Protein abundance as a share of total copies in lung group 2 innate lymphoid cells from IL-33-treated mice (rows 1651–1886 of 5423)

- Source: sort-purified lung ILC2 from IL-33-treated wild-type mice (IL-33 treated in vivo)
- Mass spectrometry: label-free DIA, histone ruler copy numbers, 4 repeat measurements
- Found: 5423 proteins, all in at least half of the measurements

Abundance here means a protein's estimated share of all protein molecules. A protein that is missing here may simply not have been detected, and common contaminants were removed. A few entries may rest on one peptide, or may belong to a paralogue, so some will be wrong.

Gene,Accession,Description,Amount (ppm)
Kif2a,P28740,Kinesin-like protein KIF2A,28
Rap2b,P61226,Ras-related protein Rap-2b,28
Afg3l2,Q8JZQ2,Mitochondrial inner membrane m-AAA protease component AFG3L2,28
Srp19,Q9D7A6,Signal recognition particle 19 kDa protein,28
Nolc1,E9Q5C9,Nucleolar and coiled-body phosphoprotein 1,28
Supt6h,Q62383,Transcription elongation factor SPT6,28
Ethe1,Q9DCM0,"Persulfide dioxygenase ETHE1, mitochondrial",28
Mrpl45,Q9D0Q7,Large ribosomal subunit protein mL45,28
Arl3,Q9WUL7,ADP-ribosylation factor-like protein 3,28
Stt3b,Q3TDQ1,Dolichyl-diphosphooligosaccharide--protein glycosyltransferase subunit STT3B,28
Brix1,Q9DCA5,Ribosome biogenesis protein BRX1 homolog,28
Ik,Q9Z1M8,Protein Red,28
Hpf1,Q8CFE2,Histone PARylation factor 1,28
Xrcc6,P23475,X-ray repair cross-complementing protein 6,28
Ugp2,Q91ZJ5,UTP--glucose-1-phosphate uridylyltransferase,28
Xpnpep1,Q6P1B1,Xaa-Pro aminopeptidase 1,28
Pds5b,Q4VA53,Sister chromatid cohesion protein PDS5 homolog B,28
Il1rl1,P14719,Interleukin-1 receptor-like 1,28
Bcap29,Q61334,B-cell receptor-associated protein 29,28
Xrcc5,P27641,X-ray repair cross-complementing protein 5,28
Cyp51a1,Q8K0C4,Lanosterol 14-alpha demethylase,28
Clns1a,Q61189,Methylosome subunit pICln,28
Luc7l3,Q5SUF2,Luc7-like protein 3,28
Faf2,Q3TDN2,FAS-associated factor 2,28
Ipo7,Q9EPL8,Importin-7,28
Parp3,Q3ULW8,Protein mono-ADP-ribosyltransferase PARP3,28
Ago2,Q8CJG0,Protein argonaute-2,27
Ivd,Q9JHI5,"Isovaleryl-CoA dehydrogenase, mitochondrial",27
Hnrnph3,D3YWT1,Heterogeneous nuclear ribonucleoprotein H3,27
Ccdc47,Q9D024,PAT complex subunit CCDC47,27
Dnpep,Q9Z2W0,Aspartyl aminopeptidase,27
Eif4g1,Q6NZJ6,Eukaryotic translation initiation factor 4 gamma 1,27
Caprin1,Q60865,Caprin-1,27
Npepl1,Q6NSR8,Probable aminopeptidase NPEPL1,27
Clint1,Q99KN9,Clathrin interactor 1,27
Dis3,Q9CSH3,Exosome complex exonuclease RRP44,27
Cds2,Q99L43,Phosphatidate cytidylyltransferase 2,27
Abcf2,Q99LE6,ATP-binding cassette sub-family F member 2,27
U2surp,Q6NV83,U2 snRNP-associated SURP motif-containing protein,27
Itgb1,P09055,Integrin beta-1,27
Eif2ak2,Q03963,"Interferon-induced, double-stranded RNA-activated protein kinase",27
Rtn4,Q99P72,Reticulon-4,27
Wasf2,Q8BH43,Actin-binding protein WASF2,27
Gtf2i,Q9ESZ8,General transcription factor II-I,27
Lsm12,Q9D0R8,Protein LSM12,27
Srrm2,Q8BTI8,Serine/arginine repetitive matrix protein 2,27
Cops8,Q8VBV7,COP9 signalosome complex subunit 8,27
Ncapg,E9PWG6,"Non-SMC condensin I complex, subunit G",27
Emc3,Q99KI3,ER membrane protein complex subunit 3,27
Ikzf3,O08900,Zinc finger protein Aiolos,27
Snx1,Q9WV80,Sorting nexin-1,27
Vwa5a,Q99KC8,von Willebrand factor A domain-containing protein 5A,27
Mtpn,P62774,Myotrophin,27
Lims1,Q99JW4,LIM and senescent cell antigen-like-containing domain protein 1,27
Rpl22l1,Q9D7S7,Ribosomal protein eL22-like 1,27
Dctn1,O08788,Dynactin subunit 1,27
Mrpl23,O35972,Large ribosomal subunit protein uL23m,27
Ilkap,Q8R0F6,Integrin-linked kinase-associated serine/threonine phosphatase 2C,27
Nup133,Q8R0G9,Nuclear pore complex protein Nup133,27
Trnt1,Q8K1J6,"CCA tRNA nucleotidyltransferase 1, mitochondrial",27
Bysl,O54825,Bystin,27
Mt2,P02798,Metallothionein-2,27
Timm44,O35857,Mitochondrial import inner membrane translocase subunit TIM44,27
Sgta,Q8BJU0,Small glutamine-rich tetratricopeptide repeat-containing protein alpha,26
Mt1,P02802,Metallothionein-1,26
Mapre2,Q8R001,Microtubule-associated protein RP/EB family member 2,26
Nup43,P59235,Nucleoporin Nup43,26
Mesd,Q9ERE7,LRP chaperone MESD,26
Shmt1,P50431,"Serine hydroxymethyltransferase, cytosolic",26
Thoc6,Q5U4D9,THO complex subunit 6 homolog,26
Gusb,P12265,Beta-glucuronidase,26
Uba6,Q8C7R4,Ubiquitin-like modifier-activating enzyme 6,26
Ubl5,Q9EPV8,Ubiquitin-like protein 5,26
Cstf1,Q99LC2,Cleavage stimulation factor subunit 1,26
Dhrs4,Q99LB2,Dehydrogenase/reductase SDR family member 4,26
Tpm1,P58771,Tropomyosin alpha-1 chain,26
Tbl2,Q9R099,Transducin beta-like protein 2,26
Tppp3,Q9CRB6,Tubulin polymerization-promoting protein family member 3,26
Agpat4,Q8K4X7,1-acyl-sn-glycerol-3-phosphate acyltransferase delta,26
Pycr3,Q9DCC4,Pyrroline-5-carboxylate reductase 3,26
Mob2,Q8VI63,MOB kinase activator 2,26
Exosc6,Q8BTW3,Exosome complex component MTR3,26
Pgam5,Q8BX10,"Serine/threonine-protein phosphatase PGAM5, mitochondrial",26
Plin3,Q9DBG5,Perilipin-3,26
Csde1,Q91W50,Cold shock domain-containing protein E1,26
Nup98,Q6PFD9,Nuclear pore complex protein Nup98-Nup96,26
Stk38,Q91VJ4,Serine/threonine-protein kinase 38,26
Sf3a2,Q62203,Splicing factor 3A subunit 2,26
Kgd4,Q9CQX8,Alpha-ketoglutarate dehydrogenase component 4,26
Eml2,Q7TNG5,Echinoderm microtubule-associated protein-like 2,26
Gmppb,Q8BTZ7,Mannose-1-phosphate guanylyltransferase catalytic subunit beta,26
Ociad1,Q9CRD0,OCIA domain-containing protein 1,26
Ltb4r,O88855,Leukotriene B4 receptor 1,26
Map2k3,O09110,Dual specificity mitogen-activated protein kinase kinase 3,25
Ncapd2,Q8K2Z4,Condensin complex subunit 1,25
Nup107,Q8BH74,Nuclear pore complex protein Nup107,25
Dera,Q91YP3,Deoxyribose-phosphate aldolase,25
Dad1,P61804,Dolichyl-diphosphooligosaccharide--protein glycosyltransferase subunit DAD1,25
Pld3,O35405,5'-3' exonuclease PLD3,25
Cxcl3,Q6W5C0,C-X-C motif chemokine 3,25
Ube2z,Q3UE37,Ubiquitin-conjugating enzyme E2 Z,25
Tmed4,Q8R1V4,Transmembrane emp24 domain-containing protein 4,25
Atp2b1,G5E829,Plasma membrane calcium-transporting ATPase 1,25
Lman1,Q9D0F3,Protein ERGIC-53,25
Thyn1,Q91YJ3,Thymocyte nuclear protein 1,25
Itgb7,P26011,Integrin beta-7,25
Pip4k2b,Q80XI4,Phosphatidylinositol 5-phosphate 4-kinase type-2 beta,25
Zranb2,Q9R020,Zinc finger Ran-binding domain-containing protein 2,25
Ppp3r1,Q63810,Calcineurin subunit B type 1,25
Nckap1l,Q8K1X4,Nck-associated protein 1-like,25
Nifk,Q91VE6,MKI67 FHA domain-interacting nucleolar phosphoprotein,25
Htatip2,Q9Z2G9,Protein HTATIP2,25
Tmx4,Q8C0L0,Thioredoxin-related transmembrane protein 4,25
Gatad2a,Q8CHY6,Transcriptional repressor p66 alpha,25
Itih2,Q61703,Inter-alpha-trypsin inhibitor heavy chain H2,25
Chmp1a,Q921W0,Charged multivesicular body protein 1a,25
Rpl7l1,Q9D8M4,Large ribosomal subunit protein uL30-like 1,25
Emc4,Q9CZX9,ER membrane protein complex subunit 4,25
Lzic,Q8K3C3,Protein LZIC,25
Ppp6r1,Q7TSI3,Serine/threonine-protein phosphatase 6 regulatory subunit 1,25
Arpc1a,Q9R0Q6,Actin-related protein 2/3 complex subunit 1A,25
Gmds,Q8K0C9,"GDP-mannose 4,6 dehydratase",25
Zc3hav1,Q3UPF5,Zinc finger CCCH-type antiviral protein 1,25
Gata3,P23772,Trans-acting T-cell-specific transcription factor GATA-3,25
Rpa3,Q9CQ71,Replication protein A 14 kDa subunit,25
Asrgl1,Q8C0M9,Isoaspartyl peptidase/L-asparaginase,25
Ldhb,P16125,L-lactate dehydrogenase B chain,25
Tra2a,Q6PFR5,Transformer-2 protein homolog alpha,25
Agk,Q9ESW4,"Acylglycerol kinase, mitochondrial",25
Vps36,Q91XD6,Vacuolar protein-sorting-associated protein 36,25
Gtf2f1,Q3THK3,General transcription factor IIF subunit 1,25
Srsf9,Q9D0B0,Serine/arginine-rich splicing factor 9,24
Urod,P70697,Uroporphyrinogen decarboxylase,24
Gnl3,Q8CI11,Guanine nucleotide-binding protein-like 3,24
Sepsecs,Q6P6M7,O-phosphoseryl-tRNA(Sec) selenium transferase,24
Mfsd10,Q9D2V8,Major facilitator superfamily domain-containing protein 10,24
Aak1,Q3UHJ0,AP2-associated protein kinase 1,24
Lyar,Q08288,Cell growth-regulating nucleolar protein,24
Pfn3,Q9DAD6,Profilin-3,24
Psmg1,Q9JK23,Proteasome assembly chaperone 1,24
Smarca4,Q3TKT4,SWI/SNF-related matrix-associated actin-dependent regulator of chromatin subfamily A member 4,24
Prkd2,Q8BZ03,Serine/threonine-protein kinase D2,24
Rbbp5,Q8BX09,Retinoblastoma-binding protein 5,24
Gstt2,Q61133,Glutathione S-transferase theta-2,24
Nudt2,P56380,Bis(5'-nucleosyl)-tetraphosphatase [asymmetrical],24
Sec24c,G3X972,"Sec24-related gene family, member C (S. cerevisiae)",24
Preb,Q9WUQ2,Guanine nucleotide-exchange factor SEC12,24
Cirbp,P60824,Cold-inducible RNA-binding protein,24
Prpf40a,Q9R1C7,Pre-mRNA-processing factor 40 homolog A,24
Ntan1,Q64311,Protein N-terminal asparagine amidohydrolase,24
Rpp30,O88796,Ribonuclease P protein subunit p30,24
Rnf114,Q9ET26,E3 ubiquitin-protein ligase RNF114,24
Pml,Q60953,Protein PML,24
Ccdc88b,Q4QRL3,Coiled-coil domain-containing protein 88B,24
Ndufaf2,Q59J78,NADH dehydrogenase [ubiquinone] 1 alpha subcomplex assembly factor 2,24
Pstpip1,P97814,Proline-serine-threonine phosphatase-interacting protein 1,24
Cpox,P36552,"Oxygen-dependent coproporphyrinogen-III oxidase, mitochondrial",24
Ctcf,Q61164,Transcriptional repressor CTCF,24
Cst3,P21460,Cystatin-C,24
Igbp1,Q61249,Immunoglobulin-binding protein 1,23
Ermp1,Q3UVK0,Endoplasmic reticulum metallopeptidase 1,23
Pin1,Q9QUR7,Peptidyl-prolyl cis-trans isomerase NIMA-interacting 1,23
Exosc5,Q9CRA8,Exosome complex component RRP46,23
Abitram,Q80ZQ9,Protein Abitram,23
Mrpl13,Q9D1P0,Large ribosomal subunit protein uL13m,23
Arl2,Q9D0J4,ADP-ribosylation factor-like protein 2,23
Fdps,Q920E5,Farnesyl pyrophosphate synthase,23
Ptpn7,Q8BUM3,Tyrosine-protein phosphatase non-receptor type 7,23
Zc3h15,Q3TIV5,Zinc finger CCCH domain-containing protein 15,23
Atxn10,P28658,Ataxin-10,23
Ssu72,Q9CY97,RNA polymerase II subunit A C-terminal domain phosphatase SSU72,23
Cpsf2,O35218,Cleavage and polyadenylation specificity factor subunit 2,23
Bacc1,Q9DCT6,BPTF-associated chromatin complex component 1,23
Cox6a1,P43024,"Cytochrome c oxidase subunit 6A1, mitochondrial",23
Cenpv,Q9CXS4,Centromere protein V,23
Sec31a,Q3UPL0,Protein transport protein Sec31A,23
Acot11,Q8VHQ9,Acyl-coenzyme A thioesterase 11,23
Tfg,Q9Z1A1,TFG protein,23
Timm10,P62073,Mitochondrial import inner membrane translocase subunit Tim10,23
Arhgef2,Q60875,Rho guanine nucleotide exchange factor 2,23
Rplp1,P47955,Large ribosomal subunit protein P1,23
Nes,Q6P5H2,Nestin,23
Ppp6r3,Q922D4,Serine/threonine-protein phosphatase 6 regulatory subunit 3,23
Pmpcb,Q9CXT8,Mitochondrial-processing peptidase subunit beta,23
Iars2,Q8BIJ6,"Isoleucine--tRNA ligase, mitochondrial",23
Csnk2a2,O54833,Casein kinase II subunit alpha',23
Atp13a1,Q9EPE9,Endoplasmic reticulum transmembrane helix translocase,23
Rdh11,Q9QYF1,Retinol dehydrogenase 11,23
Naa11,Q3UX61,N-alpha-acetyltransferase 11,23
Ppp1r12a,Q9DBR7,Protein phosphatase 1 regulatory subunit 12A,23
Pkn1,P70268,Serine/threonine-protein kinase N1,23
Rbm22,Q8BHS3,Pre-mRNA-splicing factor RBM22,23
Ctsa,P16675,Lysosomal protective protein,22
Cfap20,Q8BTU1,Cilia- and flagella-associated protein 20,22
Zc3h11a,Q6NZF1,Zinc finger CCCH domain-containing protein 11A,22
Nubp2,Q9R061,Cytosolic Fe-S cluster assembly factor NUBP2,22
Kpna4,O35343,Importin subunit alpha-3,22
Hdlbp,Q8VDJ3,Vigilin,22
Czib,Q8BHG2,CXXC motif containing zinc binding protein,22
Fxr1,Q61584,RNA-binding protein FXR1,22
Acat2,Q8CAY6,"Acetyl-CoA acetyltransferase, cytosolic",22
Memo1,Q91VH6,Protein MEMO1,22
Mrpl18,Q9CQL5,Large ribosomal subunit protein uL18m,22
Parp9,Q8CAS9,Protein mono-ADP-ribosyltransferase PARP9,22
Mrpl21,Q9D1N9,Large ribosomal subunit protein bL21m,22
Nop2,Q922K7,28S rRNA (cytosine-C(5))-methyltransferase,22
Adap1,E9PY16,ArfGAP with dual PH domains 1,22
Timm23,Q9WTQ8,Mitochondrial import inner membrane translocase subunit Tim23,22
Ctsc,P97821,Dipeptidyl peptidase 1,22
Gfm1,Q8K0D5,"Elongation factor G, mitochondrial",22
Morf4l1,P60762,Mortality factor 4-like protein 1,22
Lyrm4,Q8K215,LYR motif-containing protein 4,22
Prpf38a,Q4FK66,Pre-mRNA-splicing factor 38A,22
Fah,P35505,Fumarylacetoacetase,22
Fip1l1,Q9D824,Pre-mRNA 3'-end-processing factor FIP1,22
Xpo5,Q924C1,Exportin-5,22
Dynlt1,P51807,Dynein light chain Tctex-type 1,22
Tiprl,Q8BH58,TIP41-like protein,22
Smad2,Q62432,Mothers against decapentaplegic homolog 2,22
Cltb,Q6IRU5,Clathrin light chain B,22
Mbd2,Q9Z2E1,Methyl-CpG-binding domain protein 2,22
Arih1,Q9Z1K5,E3 ubiquitin-protein ligase ARIH1,22
Gfpt1,P47856,Glutamine--fructose-6-phosphate aminotransferase [isomerizing] 1,22
Sh3gl1,Q62419,Endophilin-A2,22
Armc10,Q9D0L7,Armadillo repeat-containing protein 10,22
Eif5b,Q05D44,Eukaryotic translation initiation factor 5B,22
Cdk2,P97377,Cyclin-dependent kinase 2,22
Rrp9,Q91WM3,U3 small nucleolar RNA-interacting protein 2,22
Prkaa1,Q5EG47,5'-AMP-activated protein kinase catalytic subunit alpha-1,22
Faim,Q9WUD8,Fas apoptotic inhibitory molecule 1,22
Add3,Q9QYB5,Gamma-adducin,22
Map4k1,P70218,Mitogen-activated protein kinase kinase kinase kinase 1,22
Rigi,Q6Q899,Antiviral innate immune response receptor RIG-I,22
Strn,O55106,Striatin,22
Hdgfl2,Q3UMU9,Hepatoma-derived growth factor-related protein 2,22
Cdc16,Q8R349,Cell division cycle protein 16 homolog,22